Copper chaperone for superoxide dismutase (RBP14L) in Gallus gallus [A0A3Q2U0Q2]

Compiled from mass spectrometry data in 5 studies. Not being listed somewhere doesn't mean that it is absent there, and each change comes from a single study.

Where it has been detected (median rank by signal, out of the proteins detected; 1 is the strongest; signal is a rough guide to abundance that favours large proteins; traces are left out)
• chondrogenic micromass culture — rank 2700 of 5900 (1 study)
• midbrain — rank 2900 of 5800 (1 study)
• bursa of Fabricius (Gallus gallus with Reticuloendotheliosis virus) — rank 2900 of 5600 (1 study)

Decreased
• chondrogenic micromass cultures from chicken embryonic limb bud chondroprogenitor cells; day 6 vs day 1 of chondrogenic culture: 1.6-fold (n=3)

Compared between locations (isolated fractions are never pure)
• Gallus gallus embryo cells; migrasomes (trypsin) vs cell body: 1.4-fold lower (n=2)

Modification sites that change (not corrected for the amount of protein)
• S84 phosphorylation (A0A3Q3AV99): chicken embryos (blastoderm); cold storage at 16 °C for 1 day vs fresh: 1.3-fold lower (n=3)
• S84 phosphorylation (A0A3Q3AV99): chicken embryos (blastoderm); diapause (cold storage at 16 °C for about a week) vs fresh: 1.4-fold lower (n=3)